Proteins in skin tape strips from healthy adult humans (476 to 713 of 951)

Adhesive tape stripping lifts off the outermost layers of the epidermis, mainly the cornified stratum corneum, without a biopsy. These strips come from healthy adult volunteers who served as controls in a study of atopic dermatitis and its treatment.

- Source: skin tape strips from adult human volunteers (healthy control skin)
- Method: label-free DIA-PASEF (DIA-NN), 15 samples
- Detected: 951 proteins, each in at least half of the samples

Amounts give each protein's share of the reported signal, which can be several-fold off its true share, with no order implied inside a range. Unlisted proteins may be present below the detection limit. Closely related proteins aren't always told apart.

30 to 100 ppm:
- A2M [P01023]
- AADAC [P22760]
- ABCE1 [P61221]
- ABHD12B [Q7Z5M8]
- ACER1 [Q8TDN7]
- ACP2 [P11117]
- ACP5 [P13686]
- ACTN4 [O43707]
- ACTR3 [P61158]
- ADA [P00813]
- AGL [P35573]
- AGO2 [Q9UKV8]
- AK3 [Q9UIJ7]
- ALDH16A1 [Q8IZ83]
- ALDH9A1 [P49189]
- ALOX12 [P18054]
- ANXA3 [P12429]
- APMAP [Q9HDC9]
- ARL8B [Q9NVJ2]
- ARPC4 [P59998]
- ATP13A4 [Q4VNC1]
- ATP2A2 [P16615]
- ATP5F1A [P25705]
- ATP5F1B [P06576]
- ATP5ME [P56385]
- B4GALT4 [O60513]
- BANF1 [O75531]
- BPIFC [Q8NFQ6]
- BRCC3 [P46736]
- BTD [P43251]
- C3 [P01024]
- CA6 [P23280]
- CAMK2G [Q13555]
- CANX [P27824]
- CAP1 [Q01518]
- CAPNS1 [P04632]
- CAPZA1 [P52907]
- CAPZB [P47756]
- CARD18 [P57730]
- CD109 [Q6YHK3]
- CD207 [Q9UJ71]
- CD59 [P13987]
- CDA [P32320]
- CDC5L [Q99459]
- CDH1 [P12830]
- CHP1 [Q99653]
- CISD2 [Q8N5K1]
- CLIC3 [O95833]
- CLTC [Q00610]
- CLU [P10909]
- CPNE1 [Q99829]
- CTSL [P07711]
- CWH43 [Q9H720]
- DDAH1 [O94760]
- DERA [Q9Y315]
- DHCR24 [Q15392]
- DLD [P09622]
- DMBT1 [Q9UGM3]
- DNASE1L2 [Q92874]
- DSC2 [Q02487]
- EEF1G [P26641]
- EGFR [P00533]
- EHD4 [Q9H223]
- EIF2S1 [P05198]
- EIF4A1 [P60842]
- EMC3 [Q9P0I2]
- EML4 [Q9HC35]
- ENDOD1 [O94919]
- ERLIN1 [O75477]
- F11R [Q9Y624]
- FAM8A1 [Q9UBU6]
- FASN [P49327]
- FBXO6 [Q9NRD1]
- FCGBP [Q9Y6R7]
- FMOD [Q06828]
- FSCN1 [Q16658]
- FUCA2 [Q9BTY2]
- GBA2 [Q9HCG7]
- GDE1 [Q9NZC3]
- GGT6 [Q6P531]
- GLG1 [Q92896]
- GNA11 [P29992]
- GNA13 [Q14344]
- GNPNAT1 [Q96EK6]
- GPC1 [P35052]
- GSTP1 [P09211]
- H1-4 [P10412]
- H2AC11/H2AC7/H2AC20/… [P0C0S8]
- H6PD [O95479]
- HINT3 [Q9NQE9]
- HLA-A [P04439]
- HLA-DRA [P01903]
- HPSE [Q9Y251]
- HPX [P02790]
- HSD17B12 [Q53GQ0]
- HSD17B8 [Q92506]
- HSP90B1 [P14625]
- HSPD1 [P10809]
- IAH1 [Q2TAA2]
- IGHV3-7 [P01780]
- IGLV1-47 [P01700]
- IL1R2 [P27930]
- IL36B [Q9NZH7]
- IL36RN [Q9UBH0]
- IQGAP1 [P46940]
- KDSR [Q06136]
- KLK6 [Q92876]
- KRAS [P01116]
- KRT13 [P13646]
- KRT33B [Q14525]
- KRT38 [O76015]
- KRT4 [P19013]
- KRT6C [P48668]
- KRT75 [O95678]
- KRT82 [Q9NSB4]
- KRT84 [Q9NSB2]
- KRT85 [P78386]
- LDHB [P07195]
- LIPA [P38571]
- LMNB2 [Q03252]
- LSR [Q86X29]
- LSS [P48449]
- MAN2A1 [Q16706]
- MANBA [O00462]
- MAT2B [Q9NZL9]
- MDH1 [P40925]
- MPO [P05164]
- MROH6 [A6NGR9]
- MT-CO2 [P00403]
- MYH14 [Q7Z406]
- MYL6 [P60660]
- NACA [E9PAV3]
- NADSYN1 [Q6IA69]
- NAGK [Q9UJ70]
- NAPA [P54920]
- NDRG2 [Q9UN36]
- NDUFS8 [O00217]
- NEU1 [Q99519]
- NHLRC3 [Q5JS37]
- NME1 [P15531]
- NQO2 [P16083]
- NRM [Q8IXM6]
- NUCB1 [Q02818]
- OPLAH [O14841]
- P4HB [P07237]
- PCBD1 [P61457]
- PCBP1 [Q15365]
- PCBP2 [Q15366]
- PCDHA6 [Q9UN73]
- PDCD6IP [Q8WUM4]
- PEX11B [O96011]
- PFN1 [P07737]
- PGLS [O95336]
- PHB1 [P35232]
- PI4K2A [Q9BTU6]
- PIGR [P01833]
- PLCB3 [Q01970]
- PLCH1 [Q4KWH8]
- PLD2 [O14939]
- PLSCR3 [Q9NRY6]
- PPA1 [Q15181]
- PPA2 [Q9H2U2]
- PRMT5 [O14744]
- PROS1 [P07225]
- PRSS8 [Q16651]
- PSG9/PSG6 [Q00887]
- PTGES [O14684]
- PTGR2 [Q8N8N7]
- PTPN13 [Q12923]
- RAB11B [Q15907]
- RAB18 [Q9NP72]
- RAB27B [O00194]
- RAB2A [P61019]
- RALA [P11233]
- RALB [P11234]
- RAP1B [P61224]
- RARRES1 [P49788]
- RASAL1 [O95294]
- REEP5 [Q00765]
- RHOA [P61586]
- RNF167 [Q9H6Y7]
- RNH1 [P13489]
- RPL5 [P46777]
- RPN2 [P04844]
- RPS3 [P23396]
- RPS8 [P62241]
- RTN3 [O95197]
- SDR16C5 [Q8N3Y7]
- SEC61A1 [P61619]
- SEC61B [P60468]
- SELENOT [P62341]
- SEMA7A [O75326]
- SERPINA3 [P01011]
- SERPINB5 [P36952]
- SERPINB9 [P50453]
- SF3B4 [Q15427]
- SFN [P31947]
- SGPL1 [O95470]
- SIDT2 [Q8NBJ9]
- SMPDL3A [Q92484]
- SNRPB/SNRPN [P14678]
- SNRPE [P62304]
- SNX1 [Q13596]
- SPINT1 [O43278]
- SSRP1 [Q08945]
- STT3A [P46977]
- STX4 [Q12846]
- SULT2B1 [O00204]
- SURF4 [O15260]
- TAGLN2 [P37802]
- TIMP2 [P16035]
- TKT [P29401]
- TM7SF2 [O76062]
- TM9SF2 [Q99805]
- TMCO1 [Q9UM00]
- TMED2 [Q15363]
- TMED4 [Q7Z7H5]
- TMED5 [Q9Y3A6]
- TMEM106B [Q9NUM4]
- TMEM109 [Q9BVC6]
- TMEM167A [Q8TBQ9]
- TMEM205 [Q6UW68]
- TP53I3 [Q53FA7]
- TUBA1B [P68363]
- TUBB4B [P68371]
- TYMP [P19971]
- UBR5 [O95071]
- UROD [P06132]
- USE1 [Q9NZ43]
- VCP [P55072]
- VDAC3 [Q9Y277]
- VKORC1L1 [Q8N0U8]
- VPS4B [O75351]
- VSIG10L [Q86VR7]
- VTA1 [Q9NP79]
- VTN [P04004]
- YKT6 [O15498]
- YWHAZ [P63104]